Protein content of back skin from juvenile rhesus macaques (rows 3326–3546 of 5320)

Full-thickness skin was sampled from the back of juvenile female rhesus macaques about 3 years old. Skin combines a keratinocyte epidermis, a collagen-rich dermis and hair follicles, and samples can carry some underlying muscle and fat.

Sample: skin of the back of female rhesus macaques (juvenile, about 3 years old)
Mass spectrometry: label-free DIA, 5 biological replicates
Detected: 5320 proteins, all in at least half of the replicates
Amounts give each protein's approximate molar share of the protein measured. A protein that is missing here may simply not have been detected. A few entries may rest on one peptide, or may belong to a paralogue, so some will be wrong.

3326. Family with sequence similarity 83 member G (FAM83G); 9.1 ppm
3327. NHS like 3 (NHSL3); 9.1 ppm
3328. A0A1D5Q6T1; 9.1 ppm
3329. Phosphorylase b kinase regulatory subunit (PHKA1); 9.1 ppm, seen in 4 of 5
3330. Bcl-2/adenovirus E1B 19 kDa-interacting protein 2-like protein (BNIPL); 9.1 ppm, seen in 3 of 5
3331. Queuosine 5'-phosphate N-glycosylase/hydrolase (QNG1); 9.1 ppm
3332. [F-actin]-monooxygenase MICAL1 (MICAL1); 9.1 ppm
3333. Nuclear pore glycoprotein p62 (NUP62); 9.1 ppm
3334. Uncharacterized protein (LOC714226); 9.1 ppm
3335. DNA replication licensing factor MCM5 (MCM5); 9.1 ppm
3336. Ras-related protein Rab-4 (RAB4A); 9.1 ppm
3337. CTP synthase (CTPS2); 9.1 ppm
3338. ADP ribosylation factor GTPase activating protein 3 (PACSIN2); 9.1 ppm
3339. Tau tubulin kinase 2 (TTBK2); 9.1 ppm
3340. Serum amyloid A protein (SAA4); 9.1 ppm, seen in 4 of 5
3341. Inverted formin-2 (INF2); 9.1 ppm
3342. Rabankyrin-5 (ANKFY1); 9.1 ppm
3343. Ankyrin 3 (ANK3); 9.1 ppm
3344. A0A1D5QUH2; 9 ppm
3345. A0A1D5Q8Z6; 9 ppm
3346. Mitochondrial-processing peptidase subunit beta (PMPCB); 9 ppm
3347. Kinesin-like protein KIF1C (EGK_08067); 9 ppm
3348. Signal transducing adaptor molecule 2 (STAM2); 9 ppm
3349. Dedicator of cytokinesis 11 (DOCK11); 9 ppm
3350. histone acetyltransferase (CREBBP); 9 ppm
3351. A0A1D5Q8L9; 9 ppm
3352. Signal transducer and activator of transcription (STAT6); 9 ppm
3353. UDP-N-acetylhexosamine pyrophosphorylase-like protein 1 (EGK_07156); 9 ppm
3354. Superkiller complex protein 2 (SKIC2); 9 ppm
3355. non-specific serine/threonine protein kinase (STK39); 9 ppm
3356. RNA helicase (DDX47); 9 ppm
3357. Kinesin-like protein (KIF2A); 9 ppm
3358. Phosphatidylinositol 5-phosphate 4-kinase type-2 gamma (PIP4K2C); 9 ppm
3359. F7F708; 9 ppm, seen in 4 of 5
3360. A0A1D5QGZ9; 9 ppm
3361. NAD(P)H oxidoreductase RTN4IP1, mitochondrial (RTN4IP1); 9 ppm
3362. Nuclear pore complex protein Nup85 (NUP85); 9 ppm
3363. Golgi apparatus protein 1 (GLG1); 9 ppm
3364. Mitochondrial carrier homolog 1 (MTCH1); 9 ppm
3365. Actin filament-associated protein 1-like 2 (AFAP1L2); 9 ppm
3366. Eukaryotic translation initiation factor 4E binding protein 3 (EIF4EBP3); 9 ppm
3367. Folate receptor beta (FOLR2); 9 ppm
3368. A0A1D5Q197; 9 ppm
3369. Protein YIPF (YIPF4); 8.9 ppm
3370. WD repeat domain-containing protein 83 (WDR83); 8.9 ppm, seen in 3 of 5
3371. Intersectin-1 (ITSN1); 8.9 ppm
3372. Protein IWS1 homolog (IWS1); 8.9 ppm
3373. Peptidylprolyl isomerase domain and WD repeat-containing protein 1 (PPWD1); 8.9 ppm
3374. Insulin-like growth factor-binding protein 5 (IGFBP5); 8.9 ppm
3375. GSK3B interacting protein (GSKIP); 8.9 ppm
3376. MHC class II antigen (Mamu-DRA1); 8.9 ppm
3377. Presequence protease, mitochondrial (PITRM1); 8.9 ppm
3378. GID complex subunit 8 homolog (GID8); 8.9 ppm, seen in 4 of 5
3379. dCTP pyrophosphatase 1 (DCTPP1); 8.9 ppm, seen in 4 of 5
3380. 10 kDa heat shock protein, mitochondrial (HSPE1); 8.9 ppm
3381. Gse1 coiled-coil protein (GSE1); 8.9 ppm, seen in 4 of 5
3382. Protein jagunal homolog 1 (JAGN1); 8.9 ppm, seen in 3 of 5
3383. Secretory carrier-associated membrane protein (SCAMP3); 8.9 ppm
3384. Vacuolar protein sorting-associated protein 18 homolog (VPS18); 8.9 ppm
3385. Large ribosomal subunit protein mL38 (MRPL38); 8.9 ppm
3386. Acylglycerol transacylase (PNPLA3); 8.9 ppm
3387. Scavenger receptor class B member 1 (SCARB1); 8.9 ppm
3388. Ribosome biogenesis protein BRX1 homolog (BRIX1); 8.9 ppm
3389. Adenosylhomocysteinase (EGK_01062); 8.9 ppm
3390. Protein yippee-like (YPEL5); 8.9 ppm, seen in 4 of 5
3391. N-acetylglucosamine-6-phosphate deacetylase (TBC1D24); 8.8 ppm
3392. F7BLV9; 8.8 ppm
3393. Ephrin-B1 (EFNB1); 8.8 ppm
3394. Integrin beta (ITGB5); 8.8 ppm
3395. long-chain-fatty-acid--CoA ligase (SLC27A3); 8.8 ppm
3396. Mitochondrial import inner membrane translocase subunit TIM44 (TIMM44); 8.8 ppm
3397. Complement component C1q receptor (CD93); 8.8 ppm, seen in 3 of 5
3398. Dynactin subunit 4 (DCTN4); 8.8 ppm
3399. F7C5L8; 8.8 ppm, seen in 4 of 5
3400. Leucyl-cystinyl aminopeptidase (LNPEP); 8.8 ppm
3401. AP complex subunit sigma (AP1S2); 8.8 ppm
3402. Tetratricopeptide repeat protein 39B (TTC39B); 8.8 ppm
3403. Formin binding protein 1 (FNBP1); 8.8 ppm
3404. SNW domain-containing protein 1 (SNW1); 8.8 ppm
3405. Engulfment and cell motility 1 (ELMO1); 8.8 ppm
3406. A0A1D5R567; 8.8 ppm, seen in 4 of 5
3407. CCR4-NOT transcription complex subunit 10 (CNOT10); 8.8 ppm, seen in 3 of 5
3408. F6RTE2; 8.8 ppm
3409. Latent-transforming growth factor beta-binding protein 2 (LTBP2); 8.7 ppm
3410. A0A1D5R7I1; 8.7 ppm
3411. Vesicle-associated membrane protein 7 (VAMP7); 8.7 ppm
3412. Periplakin (PPL); 8.7 ppm
3413. Beta-arrestin-1 (ARRB1); 8.7 ppm
3414. WAS/WASL-interacting protein family member 2 (WIPF2); 8.7 ppm, seen in 4 of 5
3415. TOM1-like protein 1 (TOM1L1); 8.7 ppm
3416. Trimeric intracellular cation channel type A (EGK_10282); 8.7 ppm, seen in 3 of 5
3417. Exocyst complex component 1 (EXOC1); 8.7 ppm
3418. Tyrosine-protein kinase BAZ1B (BAZ1B); 8.7 ppm, seen in 3 of 5
3419. Epsilon-sarcoglycan (SGCE); 8.7 ppm
3420. Cartilage-associated protein (CRTAP); 8.7 ppm
3421. A0A1D5RCH0; 8.7 ppm
3422. A0A1D5QLY0; 8.7 ppm
3423. HBS1-like protein (HBS1L); 8.7 ppm
3424. F7G8J6; 8.7 ppm, seen in 3 of 5
3425. N-acetylgalactosamine-6-sulfatase (GALNS); 8.7 ppm
3426. SEC24 homolog A, COPII coat complex component (SEC24A); 8.7 ppm, seen in 4 of 5
3427. Ran-binding protein 3 (RANBP3); 8.7 ppm
3428. Nebulin-related-anchoring protein (NRAP); 8.7 ppm, seen in 3 of 5
3429. F7ET33; 8.7 ppm
3430. Deoxyribonuclease TATDN1 (TATDN1); 8.6 ppm
3431. Nestin (NES); 8.6 ppm
3432. SR-related CTD associated factor 4 (SCAF4); 8.6 ppm
3433. A0A1D5QMK7; 8.6 ppm, seen in 3 of 5
3434. Golgi-specific brefeldin A-resistance guanine nucleotide exchange factor 1 (GBF1); 8.6 ppm
3435. Serpin family A member 12 (SERPINA12); 8.6 ppm
3436. U2 snRNP-associated SURP motif-containing protein (U2SURP); 8.6 ppm
3437. Nesprin-2 (SYNE2); 8.6 ppm
3438. Regulator of G protein signaling 10 (RGS10); 8.6 ppm
3439. F6XPG7; 8.6 ppm, seen in 3 of 5
3440. Lysocardiolipin acyltransferase 1 (LCLAT1); 8.6 ppm, seen in 4 of 5
3441. Secretory carrier-associated membrane protein (EGK_17680); 8.6 ppm
3442. F7CKN8; 8.6 ppm, seen in 4 of 5
3443. Methyl-CpG-binding protein 2 (MECP2); 8.6 ppm
3444. Fragile X messenger ribonucleoprotein 1 (FMR1); 8.6 ppm
3445. Nucleoporin 205 (NUP205); 8.6 ppm
3446. F6REZ4; 8.6 ppm
3447. Nuclear pore complex protein Nup155 (NUP155); 8.6 ppm
3448. Sedoheptulokinase (SHPK); 8.6 ppm, seen in 4 of 5
3449. DNA repair protein RAD50 (RAD50); 8.6 ppm
3450. Na(+)/H(+) exchange regulatory cofactor NHE-RF (NHERF2); 8.5 ppm
3451. A0A1D5QVC7; 8.5 ppm
3452. Nuclear pore complex protein Nup153 (NUP153); 8.5 ppm
3453. Pleiotropic regulator 1 (PLRG1); 8.5 ppm
3454. 14-3-3 protein beta/alpha (YWHAB); 8.5 ppm, seen in 4 of 5
3455. Syntaxin-binding protein 1 (STXBP1); 8.5 ppm
3456. Laminin subunit gamma-2 (LAMC2); 8.5 ppm
3457. Uroporphyrinogen decarboxylase (UROD); 8.5 ppm
3458. Nicotinate-nucleotide pyrophosphorylase [carboxylating] (QPRT); 8.5 ppm
3459. Transport and Golgi organization protein 1 homolog (MIA3); 8.5 ppm
3460. WASH complex subunit FAM21A (FAM21A); 8.5 ppm, seen in 4 of 5
3461. Cyclin-dependent kinase inhibitor 1B (CDKN1B); 8.5 ppm
3462. F7HIR8; 8.5 ppm
3463. Lipopolysaccharide-responsive and beige-like anchor protein (LRBA); 8.5 ppm
3464. DNA mismatch repair protein (MSH6); 8.5 ppm
3465. Ubiquitin-like protein 5 (UBL5); 8.5 ppm
3466. A0A1D5Q4G3; 8.4 ppm, seen in 4 of 5
3467. G7NA88; 8.4 ppm, seen in 4 of 5
3468. NADH dehydrogenase [ubiquinone] iron-sulfur protein 5 (NDUFS5); 8.4 ppm, seen in 3 of 5
3469. DENN domain containing 4C (DENND4C); 8.4 ppm
3470. Rap1 GTPase-GDP dissociation stimulator 1 (RAP1GDS1); 8.4 ppm
3471. F7GSN3; 8.4 ppm
3472. Serine/threonine-protein phosphatase (PPP6C); 8.4 ppm
3473. RNA-binding protein 15 (RBM15); 8.4 ppm
3474. non-specific serine/threonine protein kinase (AKT2); 8.4 ppm
3475. Dihydropyrimidine dehydrogenase [NADP(+)] (DPYD); 8.4 ppm
3476. Galactose-1-phosphate uridylyltransferase (GALT); 8.4 ppm
3477. Ras-related protein Rab (RAB32); 8.4 ppm
3478. B6CJX9; 8.4 ppm
3479. Amino-terminal enhancer of split isoform b (AES); 8.4 ppm, seen in 4 of 5
3480. COMM domain-containing protein 3 (COMMD3); 8.4 ppm
3481. Cartilage acidic protein 1 (CRTAC1); 8.4 ppm
3482. Large ribosomal subunit protein mL37 (MRPL37); 8.4 ppm, seen in 4 of 5
3483. General transcription factor 3C polypeptide 3 isoform 1 (GTF3C3); 8.4 ppm
3484. Phospholipase B-like (PLBD2); 8.4 ppm
3485. Family with sequence similarity 127, member A (FAM127A); 8.4 ppm
3486. F6VH15; 8.4 ppm, seen in 4 of 5
3487. Bcl-2-related ovarian killer protein (BOK); 8.4 ppm, seen in 4 of 5
3488. Cartilage intermediate layer protein 1 (CILP); 8.4 ppm, seen in 4 of 5
3489. Nuclear cap-binding protein subunit 3 (ITGAE); 8.4 ppm, seen in 4 of 5
3490. Vacuolar fusion protein CCZ1 homolog (LOC106995287); 8.3 ppm, seen in 4 of 5
3491. Vitamin K-dependent protein Z (PROZ); 8.3 ppm, seen in 4 of 5
3492. Small nuclear ribonucleoprotein polypeptide B2 (SNRPB2); 8.3 ppm
3493. Disheveled-associated activator of morphogenesis 1 (DAAM1); 8.3 ppm, seen in 4 of 5
3494. A-kinase anchor protein 13 (AKAP13); 8.3 ppm
3495. Transcription elongation factor SPT6 (SUPT6H); 8.3 ppm
3496. Transmembrane emp24 domain-containing protein 4 (TMED4); 8.3 ppm, seen in 4 of 5
3497. F6SMR4; 8.3 ppm
3498. DnaJ heat shock protein family (Hsp40) member B2 (DNAJB2); 8.3 ppm
3499. A0A1D5R605; 8.3 ppm, seen in 4 of 5
3500. A0A1D5Q331; 8.3 ppm
3501. Matrix Gla protein (MGP); 8.3 ppm
3502. F7GYD1; 8.3 ppm
3503. Neural cell adhesion molecule 1 (NCAM1); 8.3 ppm, seen in 3 of 5
3504. Anoctamin (ANO6); 8.3 ppm
3505. DNA-directed RNA polymerase subunit (POLR2G); 8.3 ppm
3506. Peripheral plasma membrane protein CASK (CASK); 8.2 ppm
3507. Testin (TES); 8.2 ppm
3508. Nuclear pore complex protein Nup50 (NUP50); 8.2 ppm, seen in 4 of 5
3509. Elongation of very long chain fatty acids protein 4 (ELOVL4); 8.2 ppm, seen in 4 of 5
3510. ATP-binding cassette sub-family D member 3 (ABCD3); 8.2 ppm
3511. Large ribosomal subunit protein uL4m (MRPL4); 8.2 ppm, seen in 4 of 5
3512. Scavenger receptor cysteine-rich type 1 protein M130 (CD163); 8.2 ppm
3513. Proteasome subunit beta (PSMB8); 8.2 ppm, seen in 4 of 5
3514. THAP domain-containing protein 11 (THAP11); 8.2 ppm
3515. Leucine-rich repeat-containing protein 1 (LRRC1); 8.2 ppm, seen in 4 of 5
3516. Elongator complex protein 1 (ELP1); 8.2 ppm
3517. Esterase OVCA2 (EGK_07995); 8.2 ppm, seen in 4 of 5
3518. A0A1D5QRP0; 8.2 ppm, seen in 4 of 5
3519. Thyroid hormone receptor interactor 6 (TRIP6); 8.2 ppm
3520. Striatin-3 (STRN3); 8.2 ppm
3521. Centromere protein V (CENPV); 8.2 ppm
3522. F6S139; 8.2 ppm, seen in 4 of 5
3523. A0A1D5R698; 8.2 ppm
3524. A0A1D5QCQ2; 8.2 ppm, seen in 4 of 5
3525. Interferon-induced guanylate-binding protein 1 (GBP1); 8.2 ppm
3526. Golgin subfamily A member 4 isoform 1 (GOLGA4); 8.2 ppm
3527. Protein phosphatase 1F (PPM1F); 8.2 ppm, seen in 4 of 5
3528. glutaminase (GLS); 8.2 ppm
3529. Pyruvate kinase (PKLR); 8.1 ppm
3530. Endoplasmic reticulum membrane protein complex subunit 7 (EMC7); 8.1 ppm
3531. EGF domain-specific O-linked N-acetylglucosamine transferase (EOGT); 8.1 ppm
3532. Serine/threonine-protein kinase MRCK beta (CDC42BPB); 8.1 ppm
3533. AP-1 complex subunit gamma (AP1G2); 8.1 ppm, seen in 4 of 5
3534. C-terminal-binding protein 2 (CTBP2); 8.1 ppm
3535. A0A1D5R483; 8.1 ppm
3536. 5'-nucleotidase domain-containing protein 1 (NT5DC1); 8.1 ppm
3537. Ubiquitin associated protein 2 (UBAP2); 8.1 ppm
3538. A0A1D5R126; 8.1 ppm
3539. Complement C1r subcomponent (C1R); 8.1 ppm
3540. Thioredoxin, mitochondrial (TXN2); 8.1 ppm
3541. Nucleoporin 210 (NUP210); 8.1 ppm
3542. A0A1D5Q4C8; 8.1 ppm
3543. F7BH08; 8.1 ppm
3544. Kringle domain-containing protein (F7FPV8); 8.1 ppm, seen in 4 of 5
3545. Thioredoxin reductase 1, cytoplasmic (EGK_04130); 8.1 ppm
3546. Large ribosomal subunit protein bL28m (MRPL28); 8.1 ppm